## Drosophila melanogaster Rgk3 – Rad, Gem/Kir family member 3, isoform E

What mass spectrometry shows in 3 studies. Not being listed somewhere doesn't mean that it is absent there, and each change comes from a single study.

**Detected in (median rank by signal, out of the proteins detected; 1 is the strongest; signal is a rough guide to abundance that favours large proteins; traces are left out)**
head: #3600 of 5800 (2 studies, 3500 to 3700)

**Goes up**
salm knockdown vs wild type [indirect flight muscles of adult Drosophila melanogaster]: 1.5× (n=2)

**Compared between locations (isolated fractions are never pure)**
jump muscle vs flight muscle [Drosophila melanogaster]: 1.7× higher (n=2)